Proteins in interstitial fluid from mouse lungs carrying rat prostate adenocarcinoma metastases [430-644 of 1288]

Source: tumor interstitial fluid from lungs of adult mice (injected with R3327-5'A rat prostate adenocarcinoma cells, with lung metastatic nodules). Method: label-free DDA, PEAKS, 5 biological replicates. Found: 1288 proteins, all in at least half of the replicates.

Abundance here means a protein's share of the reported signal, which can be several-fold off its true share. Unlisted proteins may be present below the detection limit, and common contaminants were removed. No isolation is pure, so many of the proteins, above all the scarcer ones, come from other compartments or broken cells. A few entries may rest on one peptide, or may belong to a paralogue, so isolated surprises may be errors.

gene name	name	abundance (ppm)	usual location
Naxe	NAD(P)H-hydrate epimerase	56	mitochondrion and secreted
Nars1	Asparagine--tRNA ligase, cytoplasmic	56	cytoplasm
Capza1	F-actin-capping protein subunit alpha-1	55	cytoplasm and cytoskeleton
Aars1	Alanine--tRNA ligase, cytoplasmic	55	cytoplasm and nucleus
Pygm	Glycogen phosphorylase, muscle form	55	
Psmd12	26S proteasome non-ATPase regulatory subunit 12	55	
Psmc1	26S proteasome regulatory subunit 4	54	cytoplasm and nucleus
Rplp0	Large ribosomal subunit protein uL10	54	nucleus and cytoplasm
Nsfl1c	NSFL1 cofactor p47	54	nucleus and Golgi
Atp6v1e1	V-type proton ATPase subunit E 1	54	apical cell membrane and cytoplasmic vesicle
Psmc4	26S proteasome regulatory subunit 6B	54	cytoplasm and nucleus
Fscn1	Fascin	54	cytoplasm and cytosol
Nampt	Nicotinamide phosphoribosyltransferase	54	nucleus and cytoplasm
Snx6	Sorting nexin-6	54	early endosome membrane and cytoplasmic vesicle
Naca	Nascent polypeptide-associated complex subunit alpha, muscle-specific form	54	cytoplasm and nucleus
Psmd3	26S proteasome non-ATPase regulatory subunit 3	53	
Gpx3	Glutathione peroxidase 3	53	secreted
Glrx	Glutaredoxin-1	53	cytoplasm
Pfkp	ATP-dependent 6-phosphofructokinase, platelet type	52	cytoplasm
Glul	Glutamine synthetase	52	cytoplasm and cytosol
Kpnb1	Importin subunit beta-1	52	cytoplasm and nucleus
Psmd7	26S proteasome non-ATPase regulatory subunit 7	52	
Psmd14	26S proteasome non-ATPase regulatory subunit 14	52	
Tpd52l2	Tumor protein D54	52	
Tars1	Threonine--tRNA ligase 1, cytoplasmic	52	cytoplasm
Vps35	Vacuolar protein sorting-associated protein 35	52	cytoplasm and membrane
Acaca	Acetyl-CoA carboxylase 1	51	cytoplasm and cytosol
Pitpna	Phosphatidylinositol transfer protein alpha isoform	51	cytoplasm and nucleus
Gmfb	Glia maturation factor beta	51	
Ugp2	UTP--glucose-1-phosphate uridylyltransferase	51	cytoplasm
Ola1	Obg-like ATPase 1	50	cytoplasm and nucleus
Oplah	5-oxoprolinase	50	cytoplasm and cytosol
Isoc1	Isochorismatase domain-containing protein 1	50	
Psmb5	Proteasome subunit beta type-5	50	cytoplasm and nucleus
Psmc3	26S proteasome regulatory subunit 6A	50	cytoplasm and nucleus
Rps2	Small ribosomal subunit protein uS5	50	cytoplasm and nucleus
Eif4h	Eukaryotic translation initiation factor 4H	49	cytoplasm and perinuclear region
Dcps	m7GpppX diphosphatase	49	cytoplasm and nucleus
Dnm1l	Dynamin-1-like protein	49	cytoplasm and cytosol
Gfpt1	Glutamine--fructose-6-phosphate aminotransferase [isomerizing] 1	49	
Stat1	Signal transducer and activator of transcription 1	49	cytoplasm and nucleus
Pdia6	Protein disulfide-isomerase A6	49	endoplasmic reticulum and cell membrane
Niban1	Protein Niban 1	49	cytoplasm and membrane
Nt5c	5'(3')-deoxyribonucleotidase, cytosolic type	48	cytoplasm
Tuba4a	Tubulin alpha-4A chain	48	cytoplasm and cytoskeleton
Pepd	Xaa-Pro dipeptidase	48	
Rars1	Arginine--tRNA ligase, cytoplasmic	48	cytoplasm and cytosol
Stat3	Signal transducer and activator of transcription 3	48	cytoplasm and nucleus
Il1rap	Interleukin-1 receptor accessory protein	48	cell membrane and secreted
Rps8	Small ribosomal subunit protein eS8	48	cytoplasm and membrane
Pgam2	Phosphoglycerate mutase 2	48	
Rbbp9	Serine hydrolase RBBP9	47	
Gpd1	Glycerol-3-phosphate dehydrogenase [NAD(+)], cytoplasmic	47	cytoplasm
Plin3	Perilipin-3	47	lipid droplet and endosome membrane
Dbnl	Drebrin-like protein	47	cytoplasm and cytoskeleton
Rab1b	Ras-related protein Rab-1B	47	cytoplasm and membrane
Dbi	Acyl-CoA-binding protein	46	endoplasmic reticulum and Golgi
Ddb1	DNA damage-binding protein 1	46	cytoplasm and nucleus
Dusp3	Dual specificity protein phosphatase 3	46	nucleus and cytoplasm
Rplp1	Large ribosomal subunit protein P1	46	
Stmn1	Stathmin	46	cytoplasm and cytoskeleton
Cnn2	Calponin-2	46	
Cops4	COP9 signalosome complex subunit 4	46	cytoplasm and nucleus
Aldh3a1	Aldehyde dehydrogenase, dimeric NADP-preferring	46	cytoplasm
Gpx4	Phospholipid hydroperoxide glutathione peroxidase GPX4	46	mitochondrion and cytoplasm
Uba2	SUMO-activating enzyme subunit 2	45	cytoplasm and nucleus
Nans	N-acetylneuraminate-9-phosphate synthase	45	cytoplasm
Gucy1a1	Guanylate cyclase soluble subunit alpha-1	45	cytoplasm
Serpina1a	Alpha-1-antitrypsin 1-1	45	secreted
Sh3bgrl3	SH3 domain-binding glutamic acid-rich-like protein 3	44	cytoplasm and cytosol
Psmb8	Proteasome subunit beta type-8	44	cytoplasm and nucleus
Pgm2	Phosphopentomutase	44	cytoplasm and cytosol
Snx1	Sorting nexin-1	44	endosome membrane and Golgi
Pak2	Serine/threonine-protein kinase PAK 2	44	cytoplasm and nucleus
Agt	Angiotensinogen	44	secreted
Spon1	Spondin-1	44	secreted and extracellular space
Usp14	Ubiquitin carboxyl-terminal hydrolase 14	43	cytoplasm and cell membrane
Parva	Alpha-parvin	43	cell junction and focal adhesion
Rpl6	Large ribosomal subunit protein eL6	43	cytoplasm and cytosol
Ppp1r7	Protein phosphatase 1 regulatory subunit 7	42	nucleus
Serpina1c	Alpha-1-antitrypsin 1-3	42	secreted
Fabp3	Fatty acid-binding protein, heart	42	cytoplasm
Cyrib	CYFIP-related Rac1 interactor B	42	membrane and mitochondrion
Diaph1	Protein diaphanous homolog 1	42	cell membrane and cell projection
Qdpr	Dihydropteridine reductase	41	
Pabpc1	Polyadenylate-binding protein 1	41	cytoplasm and stress granule
Galk1	Galactokinase	41	
Gstz1	Maleylacetoacetate isomerase	41	cytoplasm
Ugdh	UDP-glucose 6-dehydrogenase	40	
Actr1a	Alpha-centractin	40	cytoplasm and cytoskeleton
Rps6	Small ribosomal subunit protein eS6	40	cytoplasm and nucleus
Rpl18	Large ribosomal subunit protein eL18	40	cytoplasm and cytosol
Rab2a	Ras-related protein Rab-2A	40	endoplasmic reticulum and melanosome
Gmppb	Mannose-1-phosphate guanylyltransferase catalytic subunit beta	40	cytoplasm
Cavin1	Caveolae-associated protein 1	40	membrane and caveola
Rpl4	Large ribosomal subunit protein uL4	39	cytoplasm
Pcna	Proliferating cell nuclear antigen	39	nucleus
Cdc37	Hsp90 co-chaperone Cdc37	39	cytoplasm
Cpn1	Carboxypeptidase N catalytic chain	39	secreted and extracellular space
Tubb2a	Tubulin beta-2A chain	38	cytoplasm and cytoskeleton
Tuba1c	Tubulin alpha-1C chain	38	cytoplasm and cytoskeleton
Atox1	Copper transport protein ATOX1	38	
Hnrnpu	Heterogeneous nuclear ribonucleoprotein U	38	nucleus and chromosome
Hspa4l	Heat shock 70 kDa protein 4L	38	cytoplasm and nucleus
Rps16	Small ribosomal subunit protein uS9	38	cytoplasm and nucleus
Pea15	Astrocytic phosphoprotein PEA-15	38	cytoplasm
Mapre1	Microtubule-associated protein RP/EB family member 1	38	cytoplasm and cytoskeleton
Hopx	Homeodomain-only protein	38	nucleus and cytoplasm
Psmd13	26S proteasome non-ATPase regulatory subunit 13	37	
Pgm3	Phosphoacetylglucosamine mutase	37	
Uba5	Ubiquitin-like modifier-activating enzyme 5	37	cytoplasm and nucleus
Bpgm	Bisphosphoglycerate mutase	37	
Mdh2	Malate dehydrogenase, mitochondrial	37	mitochondrion
Dcxr	L-xylulose reductase	37	membrane and apical cell membrane
Kars1	Lysine--tRNA ligase	36	cytoplasm and cytosol
Copb2	Coatomer subunit beta'	36	cytoplasm and cytosol
Anp32b	Acidic leucine-rich nuclear phosphoprotein 32 family member B	36	nucleus
Gart	Trifunctional purine biosynthetic protein adenosine-3	36	
Xpnpep1	Xaa-Pro aminopeptidase 1	36	cytoplasm and cytosol
Rpl5	Large ribosomal subunit protein uL18	36	cytoplasm and nucleus
Ctsc	Dipeptidyl peptidase 1	35	lysosome
Srm	Spermidine synthase	35	
Pura	Transcriptional activator protein Pur-alpha	35	nucleus
Psmd8	26S proteasome non-ATPase regulatory subunit 8	35	
Bpnt1	3'(2'),5'-bisphosphate nucleotidase 1	35	
Cryz	Quinone oxidoreductase	34	cytoplasm
Gss	Glutathione synthetase	34	
Prkar2a	cAMP-dependent protein kinase type II-alpha regulatory subunit	34	cytoplasm and cell membrane
Gspt1	Eukaryotic peptide chain release factor GTP-binding subunit ERF3A	34	
Acot1	Acyl-coenzyme A thioesterase 1	34	cytoplasm and cytosol
Mat2a	S-adenosylmethionine synthase isoform type-2	34	
Lasp1	LIM and SH3 domain protein 1	34	cytoplasm and cell cortex
Dnm2	Dynamin-2	33	cytoplasm and cytoskeleton
Tsn	Translin	33	cytoplasm and nucleus
Pacsin2	Protein kinase C and casein kinase substrate in neurons protein 2	32	cytoplasm and cytoskeleton
Lars1	Leucine--tRNA ligase, cytoplasmic	32	cytoplasm
Capn1	Calpain-1 catalytic subunit	32	cytoplasm and cell membrane
Rab14	Ras-related protein Rab-14	32	recycling endosome and early endosome membrane
Sptan1	Spectrin alpha chain, non-erythrocytic 1	32	cytoplasm and cytoskeleton
Cops3	COP9 signalosome complex subunit 3	32	cytoplasm and nucleus
Sae1	SUMO-activating enzyme subunit 1	32	nucleus
Hars1	Histidine--tRNA ligase, cytoplasmic	32	cytoplasm
Tbca	Tubulin-specific chaperone A	32	cytoplasm and cytoskeleton
Fermt3	Fermitin family homolog 3	32	cell projection and podosome
Rps15a	Small ribosomal subunit protein uS8	31	cytoplasm and nucleus
Ranbp1	Ran-specific GTPase-activating protein	31	
Acp1	Low molecular weight phosphotyrosine protein phosphatase	31	cytoplasm
Vasp	Vasodilator-stimulated phosphoprotein	31	cytoplasm and cytoskeleton
Asl	Argininosuccinate lyase	30	
Dctn1	Dynactin subunit 1	30	cytoplasm and cytoskeleton
Akr7a2	Aflatoxin B1 aldehyde reductase member 2	30	mitochondrion and Golgi
Hyi	Putative hydroxypyruvate isomerase	30	
Pa2g4	Proliferation-associated protein 2G4	30	cytoplasm and nucleus
Ptpn11	Tyrosine-protein phosphatase non-receptor type 11	30	cytoplasm
Cops2	COP9 signalosome complex subunit 2	30	cytoplasm and nucleus
F13a1	Coagulation factor XIII A chain	30	cytoplasm and secreted
Ddx39b	Spliceosome RNA helicase Ddx39b	30	nucleus and cytoplasm
Psmd4	26S proteasome non-ATPase regulatory subunit 4	29	
Cpne1	Copine-1	29	nucleus and cytoplasm
Rab5c	Ras-related protein Rab-5C	29	cell membrane and early endosome membrane
Ppid	Peptidyl-prolyl cis-trans isomerase D	29	cytoplasm and nucleus
Coro1c	Coronin-1C	29	cell membrane and cell projection
Rpl7	Large ribosomal subunit protein uL30	28	cytoplasm
Naxd	ATP-dependent (S)-NAD(P)H-hydrate dehydratase	28	mitochondrion
Grhpr	Glyoxylate reductase/hydroxypyruvate reductase	28	
Strap	Serine-threonine kinase receptor-associated protein	28	cytoplasm and nucleus
Psmd5	26S proteasome non-ATPase regulatory subunit 5	28	
Rpl12	Large ribosomal subunit protein uL11	28	cytoplasm
Ahsa1	Activator of 90 kDa heat shock protein ATPase homolog 1	27	cytoplasm and cytosol
Ufm1	Ubiquitin-fold modifier 1	27	nucleus and cytoplasm
Mapk1	Mitogen-activated protein kinase 1	27	cytoplasm and cytoskeleton
Itpa	Inosine triphosphate pyrophosphatase	27	cytoplasm
Ptpn6	Tyrosine-protein phosphatase non-receptor type 6	26	cytoplasm and nucleus
Nherf1	Na(+)/H(+) exchange regulatory cofactor NHE-RF1	26	cytoplasm and apical cell membrane
Psmb7	Proteasome subunit beta type-7	26	cytoplasm and nucleus
Igfals	Insulin-like growth factor-binding protein complex acid labile subunit	26	secreted and extracellular space
Rps4x	Small ribosomal subunit protein eS4	26	cytoplasm and nucleus
Rpl7a	Large ribosomal subunit protein eL8	26	cytoplasm
Tkfc	Triokinase/FMN cyclase	26	
Lxn	Latexin	26	cytoplasm
F10	Coagulation factor X	26	secreted
Ppp1cb	Serine/threonine-protein phosphatase PP1-beta catalytic subunit	26	cytoplasm and nucleus
Hnrnpd	Heterogeneous nuclear ribonucleoprotein D0	26	nucleus and cytoplasm
Akap5	A-kinase anchor protein 5	26	postsynaptic recycling endosome membrane and cell projection
Eif2s1	Eukaryotic translation initiation factor 2 subunit 1	26	cytoplasm and stress granule
Q91V76	Ester hydrolase C11orf54 homolog	25	nucleus and cytoplasm
Hnrnpab	Heterogeneous nuclear ribonucleoprotein A/B	25	nucleus and cytoplasm
Atp6v1h	V-type proton ATPase subunit H	25	cytoplasmic vesicle and clathrin-coated vesicle membrane
Mrc2	C-type mannose receptor 2	25	membrane
Uba3	NEDD8-activating enzyme E1 catalytic subunit	25	
Btf3	Transcription factor BTF3	25	cytoplasm and nucleus
Saa4	Serum amyloid A-4 protein	24	secreted
Akap12	A-kinase anchor protein 12	24	cytoplasm and cytoskeleton
Uchl3	Ubiquitin carboxyl-terminal hydrolase isozyme L3	24	cytoplasm
Afm	Afamin	23	secreted
Septin8	Septin-8	23	cytoplasm and cytoskeleton
Ubr4	E3 ubiquitin-protein ligase UBR4	23	cytoplasm and cytoskeleton
Rpl14	Large ribosomal subunit protein eL14	23	cytoplasm
Ctsd	Cathepsin D	23	lysosome and melanosome
Ppp3ca	Protein phosphatase 3 catalytic subunit alpha	23	cytoplasm and cell membrane
Rps9	Small ribosomal subunit protein uS4	23	cytoplasm and nucleus
Apoc1	Apolipoprotein C-I	23	secreted
Psmb10	Proteasome subunit beta type-10	23	cytoplasm and nucleus
Anp32e	Acidic leucine-rich nuclear phosphoprotein 32 family member E	23	cytoplasm and nucleus
Nudc	Nuclear migration protein nudC	23	cytoplasm and cytoskeleton
Tst	Thiosulfate sulfurtransferase	23	mitochondrion
Eif4a2	Eukaryotic initiation factor 4A-II	23	
Ca8	Carbonic anhydrase-related protein	23	
Fh	Fumarate hydratase, mitochondrial	23	mitochondrion and cytoplasm
Prmt1	Protein arginine N-methyltransferase 1	23	nucleus and nucleoplasm
Cygb	Cytoglobin	23	cytoplasm and nucleus
Lrrfip1	Leucine-rich repeat flightless-interacting protein 1	22	nucleus and cytoplasm
Ide	Insulin-degrading enzyme	22	cytoplasm and cytosol
Clic5	Chloride intracellular channel protein 5	22	Golgi and cytoplasm
Phgdh	D-3-phosphoglycerate dehydrogenase	22	